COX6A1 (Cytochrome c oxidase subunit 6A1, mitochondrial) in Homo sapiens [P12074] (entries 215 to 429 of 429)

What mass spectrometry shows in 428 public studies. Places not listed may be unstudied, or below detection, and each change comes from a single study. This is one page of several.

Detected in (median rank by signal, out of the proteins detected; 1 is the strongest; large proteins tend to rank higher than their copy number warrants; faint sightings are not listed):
OPM-2 cells; no. 2800 of 8100 (1 study)
Hs 766T cells; no. 1600 of 2700 (1 study)
esophagus; no. 1800 of 3400 (3 studies, 700 to 2000)
liver sinusoidal endothelial cells; no. 2600 of 6800 (1 study)
LM3 cells; no. 2300 of 5300 (1 study)
PC-3 cells; no. 2800 of 7500 (4 studies, 1200 to 5400)
umbilical vein endothelial cells; no. 2500 of 6200 (2 studies)
SIG-M5 cells; no. 2400 of 5800 (1 study)
BeWo b30 cells; no. 2000 of 4000 (1 study)
OCI-AML3 cells; no. 2500 of 6000 (1 study)
RCC4 cells; no. 2600 of 6300 (1 study)
iPSC-derived cardiac cells; no. 2700 of 6800 (1 study)
skin fibroblasts; no. 1900 of 3300 (2 studies, 1300 to 2400)
cardiac microtissue; no. 1900 of 3300 (1 study)
HFF-1 cells (Homo sapiens with Human betaherpesvirus 5); no. 2300 of 5100 (1 study)
iPSC-derived myoblasts; no. 2500 of 5700 (1 study)
PEO1 cells; no. 2600 of 6300 (1 study)
induced hepatocytes; no. 2500 of 5900 (1 study)
embryonic stem cells; no. 2200 of 4200 (2 studies, 1900 to 2400)
HMC3 cells; no. 3000 of 8100 (2 studies, 2400 to 3600)
Huh7 cells; no. 2900 of 7200 (5 studies, 780 to 5400)
ovarian tumor; no. 3000 of 7700 (2 studies, 2400 to 3500)
induced neurons; no. 3200 of 8700 (2 studies, 2700 to 3800)
HEK293T cells; no. 2600 of 5800 (13 studies, middle half 1300 to 3300)
SD-1 cells; no. 2700 of 5700 (1 study)
EOL-1 cells; no. 2700 of 5900 (1 study)
LP-1 cells; no. 3200 of 8100 (1 study)
ME-1 cells; no. 2700 of 5800 (1 study)
RPMI-8226 cells; no. 2800 of 6200 (2 studies, 2400 to 3300)
U-87 MG cells; no. 3100 of 7400 (1 study)
lung tumor; no. 2200 of 3500 (1 study)
placental villi (Homo sapiens with Zika virus); no. 2100 of 3200 (1 study)
cultured cancer cells; no. 3300 of 8300 (1 study)
LUHMES cells; no. 2500 of 4700 (2 studies, 1500 to 3600)
rectal cancer; no. 2300 of 4000 (1 study)
SKM-1 cells; no. 2900 of 6000 (1 study)
skin organoid epidermis; no. 3100 of 7100 (1 study)
induced regulatory T cells; no. 2200 of 3500 (1 study)
SK-OV-3 cells; no. 2000 of 2900 (1 study)
HEL92.1.7 cells; no. 2900 of 5800 (1 study)
skeletal muscle; no. 2300 of 3700 (2 studies, 2200 to 2400)
MCF7 cells; no. 3200 of 7200 (7 studies, 1400 to 6000)
Caki-2 cells; no. 2200 of 3300 (1 study)
SET-2 cells; no. 3000 of 5900 (1 study)
A-498 cells; no. 2800 of 5300 (2 studies, 1500 to 4200)
iPSC-derived podocytes; no. 2300 of 3400 (1 study)
pheochromocytoma cells; no. 2400 of 3600 (1 study)
ML-2 cells; no. 3000 of 5800 (1 study)
KG-1 cells; no. 3100 of 6000 (1 study)
UT-7 cells; no. 3100 of 5900 (1 study)
Ramos cells; no. 3200 of 6600 (1 study)
hepatic stellate cells; no. 3200 of 6400 (1 study)
Jurkat cells; no. 3500 of 7500 (4 studies, 970 to 5700)
pancreas; no. 3000 of 5500 (2 studies)
colorectal tumor; no. 3200 of 6100 (3 studies, 1300 to 3500)
SW480 and SW620 cells; no. 2500 of 3700 (1 study)
SW1463 cells; no. 3800 of 8600 (1 study)
colon mucosa; no. 2900 of 4900 (1 study)
AC16 cells (Homo sapiens with Severe acute respiratory syndrome coronavirus 2); no. 2800 of 4400 (1 study)
CD4+CCR6+ T cells; no. 3000 of 5000 (1 study)
A375 cells; no. 3400 of 6200 (3 studies, 1600 to 4500)
MEL202 R625G-DEG cells; no. 3800 of 7900 (1 study)
A549 cells (Homo sapiens with Human adenovirus C serotype 5); no. 3200 of 5600 (1 study)
iPSC-derived astrocytes; no. 3600 of 6800 (2 studies)
induced pluripotent stem cells; no. 3900 of 7800 (5 studies, 1400 to 4700)
RKO cells; no. 3800 of 7400 (1 study)
U937 cells; no. 3200 of 5400 (2 studies, 3100 to 3300)
MelJuSo cells; no. 3200 of 5000 (2 studies, 2000 to 4400)
VL-17A cells; no. 3500 of 6100 (1 study)
SK-N-BE(2) cells; no. 3400 of 5600 (1 study)
KMS-34 cells; no. 3100 of 4700 (1 study)
acute myeloid leukemia cells; no. 3000 of 4300 (1 study)
cholangiocytes; no. 4000 of 7500 (1 study)
fibroblasts (Homo sapiens with human cytomegalovirus); no. 3700 of 6600 (1 study)
MM6 cells; no. 3500 of 5900 (1 study)
low-grade serous ovarian carcinoma cell lines; no. 3400 of 5500 (1 study)
HL-60 cells; no. 3400 of 5500 (2 studies, 3200 to 3600)
colon goblet cells; no. 3800 of 6800 (1 study)
EGI-1 cells; no. 3500 of 5800 (1 study)
tumor pericytes; no. 3500 of 5600 (1 study)
K562 cells; no. 3800 of 6600 (2 studies, 2700 to 4900)
JeKo-1 cells; no. 3500 of 5500 (1 study)
SK-N-BE(2) cells (Homo sapiens with Human alphaherpesvirus 3); no. 3600 of 5600 (1 study)
SCaBER cells; no. 3600 of 5400 (1 study)
Kasumi-1 cells; no. 3800 of 5900 (1 study)
HEK293 Flp-In cells; no. 4600 of 8400 (1 study)
GAMG cells; no. 4300 of 7400 (1 study)
glioblastoma cells; no. 4700 of 8700 (2 studies)
metastatic pancreatic ductal adenocarcinoma tumor; no. 4200 of 7000 (1 study)
PLB-985 cells; no. 4000 of 5900 (1 study)
NCI-H660 cells; no. 5000 of 9500 (1 study)
lentoid bodies; no. 5000 of 8700 (1 study)
articular chondrocytes; no. 4700 of 7200 (1 study)
fibroblasts; no. 4800 of 7600 (1 study)
colon organoids; no. 5300 of 7500 (1 study)

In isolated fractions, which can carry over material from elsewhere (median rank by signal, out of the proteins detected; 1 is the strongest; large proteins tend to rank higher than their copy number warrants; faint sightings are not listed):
K562 cells, mitochondria; no. 71 of 3100 (1 study)
SK-N-AS cells, plasma membrane; no. 130 of 4400 (1 study)
neuroblastoma xenograft, plasma membrane; no. 140 of 4300 (1 study)
HCT116 cells, mitochondria; no. 120 of 1900 (2 studies, 36 to 200)
P493-6 cells, membranes; no. 180 of 2700 (1 study)
HEK293T cells, gel filtration complex fractions; no. 150 of 1500 (1 study)
cerebral cortex, insoluble fraction; no. 140 of 1200 (1 study)
pancreatic cancer cell lines, nucleus; no. 240 of 2800 (1 study)
HEK293 cells, mitochondria; no. 260 of 2700 (3 studies, 150 to 370)
A549 cells, nucleus; no. 200 of 1500 (1 study)
caudate nucleus, extracellular vesicles; no. 150 of 840 (1 study)
NB-EBC1 cells, plasma membrane; no. 370 of 5000 (1 study)
retina, RIPA buffer extract; no. 370 of 4600 (1 study)
SK-N-BE(2)-C cells, plasma membrane; no. 420 of 4900 (1 study)
SH-SY5Y cells, cell surface; no. 280 of 2300 (1 study)
Kelly cells, plasma membrane; no. 370 of 3400 (1 study)
prefrontal cortex, extracellular vesicles; no. 200 of 820 (1 study)
U2OS cells, nucleus; no. 300 of 1600 (1 study)
RPMI 8226 cells, cell surface; no. 460 of 2900 (2 studies, 430 to 490)
HEK293T cells, mitochondria; no. 450 of 2800 (1 study)
IMR-5 cells, plasma membrane; no. 600 of 4500 (1 study)
NBL-S cells, plasma membrane; no. 740 of 4800 (1 study)
NLF cells, plasma membrane; no. 760 of 4300 (1 study)
U2OS cells, microtubule-enriched residue; no. 630 of 2800 (1 study)
HCT116 cells, membranes; no. 730 of 3800 (1 study)
16HBE14o- cells, microvesicles; no. 740 of 3800 (1 study)
AMO-1 cells, cell surface; no. 660 of 2600 (3 studies, 350 to 670)
EBV B lymphoblastoid cells, cell surface; no. 680 of 2700 (1 study)
SH-SY5Y cells, plasma membrane; no. 890 of 4600 (1 study)
RS4;11 cells, cell surface; no. 680 of 2600 (1 study)
Caco-2 cells, membranes; no. 710 of 2600 (1 study)
spinal cord, synaptoneurosomes; no. 1000 of 5500 (1 study)
BV-173 cells, cell surface; no. 730 of 2500 (1 study)
engineered vascular tissue, soluble extract; no. 1400 of 8100 (1 study)

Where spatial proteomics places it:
mitochondrion; NCI-H1975 cells, liver, HEK293 cells, SGBS adipocytes, iNeurons

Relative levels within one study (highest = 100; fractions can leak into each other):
hepatocytes 100, Kupffer cells 29, liver sinusoidal endothelial cells 14, hepatic stellate cells 9
REH cells cell surface 100, BV-173 cells cell surface 95, EBV B lymphoblastoid cells cell surface 89, RS4;11 cells cell surface 77, down to KOPN-8 cells cell surface 21
OCI-AML2 cells 100, NB4 cells 90, KG-1a cells 90, OCI-AML3 cells 84, down to PL-21 cells 14
foreskin fibroblasts 100, 2102Ep cells 29, embryonic stem cells 14
PLC/PRF/5 cells 100, HepG2 cells 100, HuH-1 cells 58, HuH-6 cells 52, down to Hep3B cells 8
PLC/PRF/5 cells 100, HepG2 cells 100, HuH-1 cells 58, Huh-6 cells 52, down to Hep3B cells 8
fractions of MDA-MB-231 cells: blebbisomes 100, motile vesicles 58

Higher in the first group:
24 h after induction vs uninduced, both DMSO vehicle, in chromatin fraction of human BLaER1 cells: 1.9× (n=3)
3 µM Compound X (18 h) vs DMSO vehicle, in primary human intrahepatic cholangiocytes grown in culture: 1.7× (n=3)
conversion into adipocyte-like cells vs non-converted fibroblasts, in normal human dermal fibroblasts cultured in vitro: 2.6× (n=6)
1 uM niclosamide vs DMSO, in human foreskin fibroblasts (HFF): 2.4× (n=3, technical repeats)
10 uM niclosamide vs DMSO, in human foreskin fibroblasts (HFF): 2.4× (n=3, technical repeats)
Alzheimer's disease (Braak 4-6) vs non-demented controls (Braak 0-3), in frontal cortex tissue homogenates from human donors: 2.3× (n=30)
YRDC knockdown vs control knockdown, both in high threonine medium, in human GSC456 glioblastoma stem cells: 1.4× (n=4)
gefitinib-resistant HCC827/GR vs parental HCC827, in human HCC827 lung adenocarcinoma cells: 1.8× (n=3)
CB039 (24 h) vs DMSO, in human HCT-116 colon cancer cells: 1.8× (n=4)
low-dose deoxynivalenol vs DMSO vehicle, in differentiated human HepaRG hepatocyte-like cells: 1.9× (n=4)
middle-dose deoxynivalenol vs DMSO vehicle, in differentiated human HepaRG hepatocyte-like cells: 2.2× (n=4)
high-dose deoxynivalenol vs DMSO vehicle, in differentiated human HepaRG hepatocyte-like cells: 2.3× (n=4)
serum-free substitute vs fetal bovine serum at seeding, 3 weeks culture, in 3D spheroids of primary human hepatocytes: 1.5× (n=4)
HCMV infection (72 h) vs mock, in wild-type cells, in human HFF-1 foreskin fibroblasts: 1.6× (n=4)
10 mM FAC with copper vs 10 mM FAC alone, in human Huh7 hepatoma cells: 1.6× (n=4)
Ngn2-induced neurons (18 days) vs hiPSCs, in human hiPSC-derived Ngn2-induced neurons vs human hiPSCs: 9.2× (n=2)
day 1 vs day 0 of neuronal differentiation, in H9 human embryonic stem cells differentiating into induced neurons by NGN2 induction: 2.6× (n=2)
day 2 vs day 0 of neuronal differentiation, in H9 human embryonic stem cells differentiating into induced neurons by NGN2 induction: 2.9× (n=2)
day 4 vs day 0 of neuronal differentiation, in H9 human embryonic stem cells differentiating into induced neurons by NGN2 induction: 3.9× (n=2)
day 6 vs day 0 of neuronal differentiation, in H9 human embryonic stem cells differentiating into induced neurons by NGN2 induction: 6.3× (n=2); this study has 2 more such comparisons
day 7 of neuronal induction vs undifferentiated iPSCs, in human iPSC-derived cells carrying doxycycline-inducible NGN2, cultured feeder-free: 1.9× (n=3)
day 14 of neuronal induction vs undifferentiated iPSCs, in human iPSC-derived cells carrying doxycycline-inducible NGN2, cultured feeder-free: 2.3× (n=3)
activation for 18 h vs unstimulated, in human Jurkat T cells: 1.9× (n=3)
hepatocellular carcinoma vs intrahepatic cholangiocarcinoma on normal liver, in fresh-frozen tumour tissue from patients with liver or bile duct cancers: 4.1× (n=6)
10 nM R1881 vs ethanol vehicle, in human LNCaP cells grown in charcoal-stripped serum medium: 1.7× (n=3)
STARD7 shRNA knockdown vs control shRNA, in human MCF7 breast cancer cells: 1.9× (n=3)
dexamethasone plus spironolactone 10 µM vs solvent control, in human MM1.S multiple myeloma cells: 2.3× (n=4)
dexamethasone plus spironolactone 10 µM vs dexamethasone alone, in human MM1.S multiple myeloma cells: 1.9× (n=4)
RMC-7977 (168 h) vs DMSO, in human PANC-1 pancreatic cancer cells: 1.7× (n=3)
HFrEF with right ventricular dysfunction vs non-failing donor hearts, in right ventricular myocardium of human hearts: 2.4× (n=10)
Semliki Forest virus infection vs mock, in human THP-1 cells: 1.9× (n=4)
MVA infection (12 h) vs mock-infected (12 h), in PMA-differentiated human THP-1 macrophages: 1.3× (n=2)
temozolomide for 6 days vs untreated, in human U251 glioblastoma cells under continuous temozolomide treatment: 3.3× (n=5)
temozolomide for 10 days vs untreated, in human U251 glioblastoma cells under continuous temozolomide treatment: 2.2× (n=5)
100 mM ethanol for 48 h vs untreated, in human VL-17A cells (HepG2 derivative overexpressing alcohol dehydrogenase and CYP2E1): 2.2× (n=5)

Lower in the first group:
riboflavin-deficient vs 1 µM riboflavin medium, 96 h, in human A375 melanoma cells: 1.5× (n=5)
riboflavin-deficient vs 1 µM riboflavin medium, 144 h, in human A375 melanoma cells: 2.4× (n=5)
primary colorectal cancer tumour vs normal colon tissue, in formalin-fixed paraffin-embedded tissue from colorectal cancer patients: 1.7× (n=16)
colorectal cancer tumor vs adjacent normal tissue, in colon tissue from colorectal cancer patients: 2.3× (n=45)
GTPBP8 knockout vs wild type, in mitochondria isolated from human HEK293 cells: 15× (n=3)
COX6B1 knockout vs wild type, in human HEK293 cells: quantified only in Wild type (n=3)
ATP5F1B knockout vs wild type, in human HEK293 cells: 11× (n=3)
SDHA knockout vs control, in human HEK293 cells: 6.8× (n=3)
MG132 vs DMSO in cysteine-free medium, in human HEK293T cells: 3.5× (n=4)
MLN4924 vs DMSO in cysteine-free medium, in human HEK293T cells: 4.1× (n=4)
diclofenac vs DMSO vehicle, in human HepG2 hepatoma cells: 1.7× (n=3)
25 µM mitragynine (24 h) vs DMSO vehicle, in human HT-29 colorectal adenocarcinoma cells: 2.4× (n=5)
50 µM mitragynine (24 h) vs DMSO vehicle, in human HT-29 colorectal adenocarcinoma cells: 1.9× (n=5)
induced hepatocytes vs iPSCs, both control, in induced hepatocytes differentiated from human iPSCs in culture vs human induced pluripotent stem cells: 1.8× (n=5)
hepatocellular carcinoma tumor vs adjacent non-tumor tissue, in liver tissue from patients with hepatocellular carcinoma: 2.3× (n=124)
hepatocellular carcinoma tumor vs matched adjacent non-tumor tissue, in liver tissue of hepatocellular carcinoma patients: 1.9× (n=8)
hydroxychloroquine vs water control, in human MIA PaCa-2 pancreatic cancer cells: quantified only in control (n=3)
IGF1 supplementation vs none, day 5 of differentiation, in primary human myotubes differentiated in culture from skeletal muscle myoblasts in serum-free medium: 1.9× (n=4)
IGF1 supplementation vs none, day 7 of differentiation, in primary human myotubes differentiated in culture from skeletal muscle myoblasts in serum-free medium: 2.1× (n=4)
day 10 vs day 1 of differentiation, with IGF1, in primary human myotubes differentiated in culture from skeletal muscle myoblasts in serum-free medium: 2.3× (n=4)
DOT1L inhibitor plus EZH2 inhibitor vs DMSO, in human OCI-Ly18 diffuse large B cell lymphoma cells: 2.5× (n=4)
JWJ-01-306 (3 days) vs DMSO, in human pancreatic ductal adenocarcinoma cells: 1.7× (n=3)
JWJ-01-306 (5 days) vs DMSO, in human pancreatic ductal adenocarcinoma cells: 2× (n=3)
sotorasib plus JWJ-01-306 vs sotorasib alone (5 days), in human pancreatic ductal adenocarcinoma cells: 1.7× (n=3)
2 days after wounding vs 1 day after wounding, in full-thickness skin biopsies from leg wounds of healthy older adults: 1.4× (n=14)
39 °C vs 37 °C in non-silencing control cells, in human U-2 OS osteosarcoma cells: 1.7× (n=4)
miR-141 overexpression vs scrambled control, in human WPMY-1 prostate stromal cells: 2.1× (n=3)

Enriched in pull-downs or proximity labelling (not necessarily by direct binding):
FLAG-SFXN4 pull-down vs control pull-down, in anti-FLAG pull-downs from human HEK293 cells: 2.5× (n=3)
wild-type GATAD1 pull-down vs non-induced control, in anti-FLAG pull-downs from human Flp-In T-REx HEK-293 cells expressing BirA-FLAG-GATAD1: 2.3× (n=3)
K57A-Rlig1 pull-down vs bead control, menadione-treated cells, in pull-downs with recombinant K57A-Rlig1 from lysates of human HEK293 Rlig1-knockout cells vs pull-downs with beads alone from lysates of human HEK293 Rlig1-knockout cells: 6.9× (n=3)
APEX2-HspB2 with equimolar HspB3 vs APEX2-NLS control, in streptavidin pull-downs of biotinylated proteins from human HEK293T cells: quantified only in HspB2 + HspB3 equimolar (n=2)
Af1521 beads vs empty beads, with wild-type PARP14 expressed, in Af1521 macrodomain pull-downs from human HEK293T cells expressing YFP-PARP14 vs empty control-bead pull-downs from human HEK293T cells expressing YFP-PARP14: 2.8× (n=5, technical repeats)
Af1521 beads vs empty beads, with macrodomain 1 mutant PARP14 expressed, in Af1521 macrodomain pull-downs from human HEK293T cells expressing YFP-PARP14 vs empty control-bead pull-downs from human HEK293T cells expressing YFP-PARP14: 3× (n=5, technical repeats)
surface biotinylation pull-down vs non-biotinylated control, in KMT2A-rearranged B-cell precursor acute lymphoblastic leukemia patient-derived xenograft cells isolated from spleens of NSG mice: quantified only in Biotinylated (n=11)

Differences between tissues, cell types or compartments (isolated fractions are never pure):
embryonal carcinoma cells vs foreskin fibroblasts, in Homo sapiens: 3.2× lower (n=3)
primary adipocytes vs stromal vascular fraction, in Homo sapiens: 1.7× higher (n=7)
density fraction 4 (endo-lysosomal-enriched EVs) vs fraction 1 (plasma membrane-enriched EVs), in extracellular vesicles isolated by density gradient from postmortem brain tissue of individuals with Alzheimer's disease: 1.5× higher (n=8)
density fraction 7 (mitochondria-enriched EVs) vs fraction 4 (endo-lysosomal-enriched EVs), in extracellular vesicles isolated by density gradient from postmortem brain tissue of individuals with Alzheimer's disease: 8.6× higher (n=8)
density fraction 8 vs fraction 1, in extracellular vesicles isolated by density gradient from postmortem brain tissue of individuals with Alzheimer's disease: 16× higher (n=5)
embryonic stem cells vs foreskin fibroblasts, in Homo sapiens: 7× lower (n=3)
hepatic stellate cells vs hepatocytes, in Homo sapiens: 11× lower (n=3)
liver sinusoidal endothelial cells vs hepatocytes, in Homo sapiens: 7.3× lower (n=3)
MoVes vs small EVs, in extracellular vesicles from human MDA-MB-231 breast cancer cells: quantified only in MoVes (n=3)